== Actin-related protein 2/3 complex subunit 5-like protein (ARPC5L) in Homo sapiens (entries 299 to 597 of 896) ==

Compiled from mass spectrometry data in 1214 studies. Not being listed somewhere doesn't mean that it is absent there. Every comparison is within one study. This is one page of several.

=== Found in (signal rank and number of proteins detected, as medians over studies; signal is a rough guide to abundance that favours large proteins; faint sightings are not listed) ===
OE19 cells | no. 1200 of 3200 (1 study)
HepAD38 cells | no. 1400 of 4400 (1 study)
Huh7 cells | no. 1800 of 7200 (11 studies, middle half 1500 to 2500)
epidermis | no. 990 of 2300 (3 studies, 960 to 1400)
ileum | no. 1200 of 3500 (1 study)
PC-3 cells | no. 1700 of 6400 (9 studies, middle half 1400 to 1900)
OCI-AML2 cells | no. 1500 of 5200 (2 studies, 1100 to 1900)
skeletal muscle myotubes | no. 1200 of 3600 (1 study)
AGS cells | no. 1500 of 5300 (3 studies, 800 to 1600)
RPMI-8226 cells | no. 1600 of 6200 (2 studies, 1100 to 2200)
air-liquid interface bronchial epithelial cultures (Homo sapiens with Rhinovirus C) | no. 920 of 1900 (1 study)
WPMY-1 cells | no. 1200 of 3100 (1 study)
HPAF-II cells | no. 1100 of 2700 (3 studies, 600 to 1400)
A1847 cells | no. 1400 of 4400 (1 study)
BT40 cells | no. 1400 of 4600 (1 study)
PLB-985 cells | no. 1600 of 5900 (1 study)
C1R cells | no. 1000 of 2200 (1 study)
WM-266-4 cells | no. 1100 of 2500 (1 study)
SKM-1 cells | no. 1600 of 6000 (1 study)
valve interstitial cells | no. 1900 of 7600 (1 study)
stem cell-derived cerebral organoids | no. 1600 of 5600 (1 study)
LM3 cells | no. 1600 of 5300 (1 study)
THP-1 cells | no. 1500 of 4800 (16 studies, middle half 1200 to 1900)
meningioma | no. 990 of 2100 (1 study)
AC16 cells (Homo sapiens with Severe acute respiratory syndrome coronavirus 2) | no. 1400 of 4400 (1 study)
KM12C cells | no. 1800 of 6800 (1 study)
type 2 skeletal muscle fibers | no. 930 of 1900 (1 study)
pancreatic islets | no. 1500 of 4700 (3 studies, 1400 to 2500)
SK-MEL-28 cells | no. 1800 of 7000 (2 studies, 1500 to 2100)
RS4;11 cells | no. 1600 of 5800 (1 study)
Calu-3 cells | no. 1900 of 7400 (2 studies, 1600 to 2100)
MEL202 R625G-DEG cells | no. 1900 of 7900 (1 study)
left ventricle | no. 1500 of 5000 (5 studies, 1400 to 1800)
myoblasts | no. 1300 of 3400 (1 study)
amnion | no. 990 of 2100 (1 study)
gingiva | no. 820 of 1400 (1 study)
neural progenitor cells | no. 1800 of 7300 (3 studies, 1100 to 2000)
HFE cells | no. 880 of 1700 (1 study)
SIG-M5 cells | no. 1700 of 5800 (1 study)
MDA-MB-231 cells | no. 1500 of 4800 (32 studies, middle half 1000 to 1900)
U2OS cells | no. 1700 of 6500 (14 studies, middle half 1400 to 2800)
EOL-1 cells | no. 1700 of 5900 (1 study)
left atrium | no. 1600 of 5300 (1 study)
esophageal epithelium | no. 1100 of 2500 (1 study)
KG-1 cells | no. 1700 of 6000 (1 study)
prostate | no. 1500 of 4700 (2 studies, 900 to 2100)
SK-OV-3 cells | no. 1400 of 3900 (5 studies, 670 to 1700)
cerebellum | no. 1300 of 3700 (5 studies, 510 to 2600)
BJ-5ta cells | no. 1800 of 6400 (1 study)
pancreatic duct-like organoids | no. 1600 of 5200 (2 studies, 1300 to 1900)
meninges | no. 1200 of 2800 (2 studies, 980 to 1300)
trophectoderm stem cells | no. 1200 of 3000 (1 study)
neutrophils | no. 1400 of 3800 (2 studies, 1000 to 1700)
iPSC-derived neurons | no. 1800 of 6800 (6 studies, 1100 to 5200)
ReN-derived astrocytes | no. 1100 of 2300 (1 study)
temporal artery | no. 1400 of 4200 (1 study)
HAP1 cells | no. 1900 of 7100 (10 studies, middle half 1300 to 3500)
N/TERT-1 keratinocytes | no. 1800 of 6900 (1 study)
OE33 cells | no. 1600 of 5500 (1 study)
LS180 cells | no. 2300 of 11000 (1 study)
glioblastoma primary cells | no. 1300 of 3200 (1 study)
brainstem | no. 1400 of 4000 (1 study)
adipose-derived stem cells | no. 1200 of 3100 (1 study)
OECM-1 cells | no. 1800 of 6700 (1 study)
Jurkat cells | no. 1800 of 6200 (17 studies, middle half 1100 to 2600)
pancreatic tumor epithelium | no. 1300 of 3200 (1 study)
JSQ-3 cells | no. 1300 of 3300 (1 study)
DLD-1 cells | no. 1400 of 3800 (9 studies, middle half 1300 to 1600)
H460 cells | no. 1600 of 4800 (2 studies, 1100 to 2000)
osteoblasts | no. 1900 of 7100 (1 study)
embryonic stem cells | no. 1900 of 7100 (6 studies, 1100 to 3800)
HEK293 cells | no. 1800 of 6000 (44 studies, middle half 1400 to 2500)
K562 cells | no. 1700 of 5900 (23 studies, middle half 1400 to 2400)
Tig120 fibroblasts | no. 1300 of 3500 (1 study)
cardiac organoids | no. 1700 of 5200 (2 studies, 1100 to 2200)
adrenal medulla | no. 1100 of 2400 (1 study)
tumor interstitial fluid | no. 1100 of 2200 (1 study)
A549 cells (Homo sapiens with Influenza A virus) | no. 1900 of 7100 (4 studies, 1900 to 3300)
lung alveoli | no. 940 of 1700 (1 study)
MAST109 cells | no. 2200 of 8700 (1 study)
meibomian gland carcinoma cells | no. 1400 of 3800 (1 study)
HT-1080 cells | no. 1600 of 5000 (5 studies, 850 to 2300)
colon cancer cells | no. 1800 of 6100 (1 study)
BT-549 cells | no. 1800 of 5900 (4 studies, 1400 to 2200)
pheochromocytoma cells | no. 1400 of 3600 (1 study)
synovial fibroblasts | no. 1500 of 4100 (2 studies, 680 to 2300)
B cells | no. 1200 of 2900 (3 studies, 870 to 1800)
OCI-AML5 cells | no. 1800 of 5900 (1 study)
intrahepatic cholangiocarcinoma cell lines | no. 1200 of 2700 (1 study)
bone marrow mesenchymal progenitor cells | no. 1400 of 3500 (1 study)
NCI-H1650 cells | no. 1300 of 3300 (1 study)
KM12SM cells | no. 1900 of 6700 (1 study)
lung | no. 1600 of 4600 (6 studies, 930 to 2300)
myoblasts (Homo sapiens with Zika virus) | no. 1300 of 3300 (1 study)
keratinocytes | no. 1500 of 4200 (5 studies, 660 to 1900)
HEL92.1.7 cells | no. 1800 of 5800 (1 study)
CD4+CCR6+ T cells | no. 1700 of 5000 (1 study)
glioblastoma cells | no. 1900 of 6400 (5 studies, 860 to 2100)
Caco-2 cells (Homo sapiens with Severe acute respiratory syndrome coronavirus 2) | no. 1700 of 5100 (4 studies, 1300 to 3200)
kidney | no. 1300 of 3100 (6 studies, 990 to 2300)
AMO-1 cells | no. 1500 of 3900 (2 studies, 1200 to 1800)
NT2-D1 cells | no. 1600 of 4800 (1 study)
mesenchymal stem cells | no. 1900 of 6300 (3 studies, 1500 to 2600)
NUGC cells | no. 1100 of 2200 (1 study)
breast | no. 1900 of 6600 (2 studies, 1200 to 2700)
thymus | no. 1300 of 3100 (1 study)
skeletal muscle | no. 1200 of 2700 (8 studies, middle half 1100 to 1400)
A375 cells | no. 1900 of 6000 (12 studies, middle half 1600 to 2000)
cervical squamous cell carcinoma cells | no. 1900 of 6300 (1 study)
786-O cells | no. 1000 of 1900 (2 studies, 1000 to 1100)
prostate cancer cells | no. 2200 of 8400 (2 studies, 1400 to 3000)
SET-2 cells | no. 1800 of 5900 (1 study)
THP-1 macrophages | no. 1700 of 4800 (8 studies, middle half 1300 to 1900)
dental pulp stem cells | no. 1600 of 4400 (1 study)
colon organoids | no. 1700 of 4800 (2 studies, 1300 to 2100)
WM239A cells | no. 2000 of 7200 (1 study)
A-498 cells | no. 1800 of 5300 (2 studies, 1400 to 2100)
NB4 cells | no. 1700 of 4900 (2 studies, 1600 to 1800)
HEK293 Flp-In cells | no. 2200 of 8400 (1 study)
HMC3 cells | no. 2200 of 8100 (2 studies, 1200 to 3100)
LS174T cells | no. 1700 of 4700 (2 studies, 1400 to 2000)
HFFF-TERT fibroblasts | no. 2000 of 6900 (2 studies, 1800 to 2300)
VCaP cells | no. 1900 of 6300 (2 studies, 1800 to 2100)
Burkitt lymphoma tumor | no. 1700 of 4900 (1 study)
SK-BR-3 cells | no. 1800 of 5600 (3 studies, 1600 to 3200)
kidney tubules | no. 1700 of 5000 (1 study)
peripheral blood AML blasts | no. 1800 of 5500 (1 study)
PL-21 cells | no. 1900 of 5700 (1 study)
Caki-1 cells | no. 1300 of 2800 (2 studies, 1200 to 1400)
colon goblet cells | no. 2000 of 6800 (1 study)
HepG2 cells | no. 1900 of 5800 (21 studies, middle half 1500 to 2600)
skull | no. 1600 of 4200 (2 studies, 1100 to 2100)
right atrium | no. 1800 of 5200 (2 studies, 1600 to 1900)
LN-18 cells | no. 1200 of 2300 (1 study)
pancreatic tumor stroma | no. 1100 of 1900 (1 study)
LNCaP cells | no. 2000 of 6300 (5 studies, 840 to 2800)
tumor pericytes | no. 1800 of 5600 (1 study)
HFFF-TERT fibroblasts (Homo sapiens with Vaccinia virus) | no. 2100 of 6900 (2 studies, 1900 to 2300)
liver | no. 1700 of 4700 (19 studies, middle half 1600 to 2100)
MO3.13 cells | no. 1400 of 3200 (1 study)
KYSE-270 cells | no. 2300 of 8300 (1 study)
blood neutrophils | no. 1600 of 4000 (6 studies, 1000 to 2400)
monocyte-derived macrophages | no. 1900 of 5700 (6 studies, 860 to 2700)
kidney organoids | no. 1500 of 3800 (2 studies, 1300 to 1800)
H292 cells | no. 1000 of 1700 (1 study)
HCT116 cells | no. 1800 of 5300 (33 studies, middle half 1500 to 2100)
MKN cells | no. 1200 of 2200 (1 study)
bone marrow stromal stem cells | no. 1500 of 3700 (1 study)
pleura | no. 1900 of 5500 (1 study)
fibroblasts (Homo sapiens with human cytomegalovirus) | no. 2000 of 6600 (1 study)
colorectal tumor | no. 1600 of 4000 (5 studies, 870 to 2100)
granulosa cells | no. 1600 of 4000 (4 studies, 1300 to 2600)
bone marrow mesenchymal stromal cells | no. 1800 of 4800 (2 studies, 1300 to 2200)
trigeminal ganglion | no. 1200 of 2300 (1 study)
CD34+ hematopoietic stem/progenitor cells | no. 2100 of 7000 (1 study)
SK-N-BE(2)-C cells | no. 1700 of 4700 (1 study)
U937 cells | no. 1900 of 5400 (6 studies, 1000 to 2600)
H4 neuroglioma cells | no. 1500 of 3500 (1 study)
RPE1 cells | no. 1400 of 3000 (5 studies, 680 to 1800)
BE(2)-C cells | no. 1900 of 5400 (2 studies, 1800 to 2000)
KMS-34 cells | no. 1700 of 4700 (1 study)
pericytes | no. 2000 of 6500 (1 study)
CHLA-266 cells | no. 1300 of 2700 (1 study)
enteroids | no. 2000 of 6300 (1 study)
A431/CCKBR cells | no. 1500 of 3500 (1 study)
kidney cortex | no. 1700 of 4600 (2 studies, 1500 to 2000)
COR-L24 cells | no. 2400 of 8500 (1 study)
WI-38 cells | no. 1300 of 2500 (1 study)
uterine fluid | no. 1300 of 2400 (1 study)
Huh7 cells (Homo sapiens with Severe acute respiratory syndrome coronavirus 2) | no. 2200 of 7600 (1 study)
OV81.2 cells | no. 2200 of 7200 (1 study)
cultured breast cell line | no. 2200 of 6900 (1 study)
urothelial cells (Homo sapiens with BK polyomavirus) | no. 2200 of 7500 (1 study)
lung tumor | no. 1800 of 4700 (5 studies, 1100 to 3300)
MRC-5 cells | no. 1800 of 4700 (2 studies, 1100 to 2500)
pancreatic cancer cell lines | no. 1500 of 3500 (1 study)
diffuse intrinsic pontine glioma cells | no. 1300 of 2600 (1 study)
KCNR cells | no. 2400 of 8700 (1 study)
primary hepatocytes | no. 1900 of 5400 (2 studies, 1800 to 2000)
NB1 cells | no. 2400 of 8300 (2 studies, 920 to 3900)
BxPC-3 cells | no. 1300 of 2400 (1 study)
mature monocyte-derived dendritic cells | no. 1600 of 3800 (1 study)
urothelial cells | no. 2300 of 7500 (1 study)
T-ALL cells | no. 2300 of 7500 (1 study)
NCI-H2030 cells | no. 2000 of 5600 (2 studies, 1200 to 2700)
OMM2.5 cells | no. 1500 of 3400 (1 study)
urinary bladder | no. 1800 of 4600 (1 study)
monocyte-derived mature dendritic cells | no. 1600 of 3900 (1 study)
right atrial appendage | no. 1700 of 3900 (1 study)
HPAC cells | no. 1300 of 2400 (3 studies, 1200 to 1700)
HFF-1 cells (Homo sapiens with Human betaherpesvirus 5) | no. 1900 of 5100 (1 study)
intestine | no. 1400 of 2600 (1 study)
1BR3-hTERT cells | no. 2300 of 7400 (1 study)
UT-7 cells | no. 2000 of 5900 (1 study)
liver sinusoidal endothelial cells | no. 2200 of 6800 (1 study)
HEK293T cells | no. 2000 of 5600 (37 studies, middle half 1500 to 2800)
HD-MB03 cells | no. 1800 of 4300 (2 studies, 1700 to 1800)
A549 cells (Homo sapiens with Severe acute respiratory syndrome coronavirus 2) | no. 1600 of 3600 (3 studies, 1200 to 2600)
infrarenal aorta | no. 1300 of 2300 (1 study)
ACH-3P cells | no. 1400 of 2600 (1 study)
HEK293T cells (Homo sapiens with Severe acute respiratory syndrome coronavirus 2) | no. 1900 of 5200 (1 study)
monocytes | no. 1600 of 3400 (2 studies, 1100 to 2100)
thoracic aorta | no. 2200 of 6800 (1 study)
SeAx cells | no. 1600 of 3500 (1 study)
medulloblastoma tumor | no. 2500 of 8300 (1 study)
frontal lobe | no. 1500 of 3000 (1 study)
peripheral blood leukemia cells | no. 2000 of 5600 (3 studies, 1900 to 2200)
H4 cells | no. 1900 of 5100 (1 study)
monocyte-derived mature dendritic cells (Homo sapiens with Human alphaherpesvirus 2) | no. 1700 of 3900 (1 study)
LUHMES cells | no. 1900 of 4700 (2 studies, 1400 to 2300)
GAMG cells | no. 2300 of 7000 (2 studies, 1700 to 2800)
induced neurons | no. 2300 of 7000 (4 studies, 1000 to 4900)
placenta | no. 1200 of 2000 (2 studies, 700 to 1700)
sputum | no. 1200 of 1900 (2 studies)
ACHN cells | no. 1600 of 3400 (1 study)
low-density neutrophils | no. 1600 of 3200 (1 study)
H1792 cells | no. 1500 of 2900 (1 study)
QBI-293 cells | no. 2300 of 7000 (1 study)
right ventricle myocardium | no. 1400 of 2600 (1 study)
HFE145 cells | no. 1300 of 2400 (1 study)
hematopoietic stem cells | no. 1600 of 3500 (1 study)
RCC4 cells | no. 2200 of 6300 (1 study)
U1 cells (Homo sapiens with Human immunodeficiency virus 1) | no. 2200 of 6400 (1 study)
brain organoids (Homo sapiens with Oropouche virus) | no. 2000 of 5200 (1 study)
RERF-LC-KJ cells | no. 1600 of 3300 (1 study)
A549-ACE2 cells (Homo sapiens with Severe acute respiratory syndrome coronavirus 2) | no. 2100 of 5700 (3 studies, 2000 to 2600)
AML cells | no. 2200 of 6000 (3 studies, 590 to 2800)
AML blasts | no. 2000 of 5000 (1 study)
heart left ventricle | no. 2100 of 5500 (3 studies, 880 to 2100)
cardiac microtissue | no. 1600 of 3300 (1 study)
A375R cells | no. 2100 of 5600 (1 study)
AsPC-1 cells | no. 1800 of 4000 (3 studies, 1600 to 2700)
HFFF-TERT fibroblasts (Homo sapiens with Human betaherpesvirus 5) | no. 2300 of 7000 (2 studies, 2100 to 2600)
aortic smooth muscle cells | no. 2000 of 5300 (1 study)
HaCaT cells (Homo sapiens with Human alphaherpesvirus 1) | no. 2100 of 5800 (1 study)
soleus muscle | no. 1900 of 4700 (2 studies, 1400 to 2400)
cultured cancer cells | no. 2600 of 8300 (1 study)
A549 cells | no. 2300 of 6400 (25 studies, middle half 1800 to 2800)
fibroblasts (Homo sapiens with Human betaherpesvirus 5) | no. 2400 of 6900 (1 study)
trophoblast stem cells | no. 2100 of 5200 (2 studies, 1900 to 2200)
prostate cancer organoids | no. 2400 of 7100 (1 study)
iPSC-derived podocytes | no. 1700 of 3400 (1 study)
naive pluripotent stem cells | no. 1900 of 4300 (1 study)
Merkel cell carcinoma xenograft tumor (Homo sapiens with Mus musculus) | no. 3000 of 11000 (1 study)
HCA2 fibroblasts | no. 1300 of 2000 (1 study)
RPTEC/TERT1 cells | no. 1700 of 3300 (2 studies, 1300 to 2100)
olfactory bulb | no. 1600 of 3000 (2 studies, 960 to 2200)
NALM-6 cells | no. 2600 of 8100 (1 study)
SK-N-BE(2) cells | no. 2400 of 6800 (2 studies, 1400 to 3400)
iPS cells | no. 1800 of 3800 (4 studies, 740 to 2100)
Capan-2 cells | no. 1400 of 2400 (3 studies, 1300 to 1700)
fibroblasts (Homo sapiens with Murine respirovirus) | no. 2500 of 7300 (1 study)
platelets | no. 1700 of 3500 (4 studies, 400 to 2100)
CCRF-CEM cells | no. 1800 of 3600 (1 study)
medulloblastoma | no. 2600 of 7700 (2 studies, 2400 to 2700)
CD34+ bone marrow cells | no. 1900 of 4100 (1 study)
451Lu cells | no. 1800 of 4000 (1 study)
colon | no. 1900 of 4400 (6 studies, 1100 to 2400)
colorectal cancer organoids | no. 2300 of 6200 (3 studies, 490 to 3100)
MOLT-4 cells | no. 2100 of 5000 (1 study)
monocyte-derived mature dendritic cells (Homo sapiens with Human alphaherpesvirus 1) | no. 1800 of 3900 (1 study)
SW48 cells | no. 1700 of 3400 (1 study)
blastocyst | no. 2300 of 5800 (1 study)
patient-derived tumoroids | no. 2400 of 6600 (1 study)
CuFi-5 cells | no. 1800 of 3700 (1 study)
ALL-SIL cells | no. 1700 of 3300 (1 study)
podocytes | no. 1600 of 2700 (2 studies, 1400 to 1700)
22Rv1 cells | no. 2200 of 5200 (7 studies, 1100 to 2700)
2102Ep cells | no. 1700 of 3200 (1 study)
olfactory neuroepithelial cells | no. 1600 of 2900 (1 study)
NUGC-4 cells | no. 1500 of 2300 (1 study)
Hs 766T cells | no. 1500 of 2400 (2 studies, 1400 to 1600)
293T cells (Homo sapiens with Severe acute respiratory syndrome coronavirus 2) | no. 2600 of 7600 (1 study)
BeWo b30 cells | no. 1900 of 4000 (1 study)
mammary epithelial and breast cancer cell lines | no. 2000 of 4300 (1 study)
TT cells | no. 2700 of 8100 (1 study)
A549-ACE2 cells | no. 2300 of 5700 (3 studies, 2100 to 2400)
RD cells (Homo sapiens with Enterovirus A71) | no. 1500 of 2600 (1 study)
skin-derived mast cells | no. 1900 of 4100 (1 study)
ARPE-19 cells | no. 2500 of 6600 (2 studies, 1400 to 3500)
NCI-H660 cells | no. 3000 of 9500 (1 study)
thyroid | no. 1400 of 2200 (1 study)
MDA-MB-231-LM2 cells | no. 2300 of 5600 (1 study)
CHME3 cells | no. 1900 of 3800 (1 study)
MKL-1 cells (Homo sapiens with Merkel cell polyomavirus) | no. 1900 of 3900 (1 study)
SK-MEL-239 cells | no. 2100 of 4700 (1 study)
ML-2 cells | no. 2300 of 5800 (1 study)
myotubes | no. 1900 of 3700 (2 studies, 1500 to 2200)
pancreatic neuroendocrine neoplasm | no. 2600 of 7000 (1 study)
sperm | no. 2000 of 4000 (5 studies, 1100 to 2900)
pancreatic β-like cell spheroids | no. 1500 of 2400 (1 study)
pancreatic stellate cells | no. 1600 of 2600 (2 studies, 660 to 2500)
PL45 cells | no. 1500 of 2500 (1 study)
iPSC-derived neural cells | no. 2800 of 8300 (1 study)
carotid atherosclerotic plaque | no. 1700 of 3000 (2 studies, 960 to 2400)
Ishikawa cells | no. 2300 of 5400 (2 studies, 2000 to 2600)
liver spheroids | no. 2400 of 5900 (1 study)
peripheral blood leukocytes | no. 2000 of 4100 (1 study)
blood platelets | no. 1600 of 2600 (2 studies, 1300 to 1900)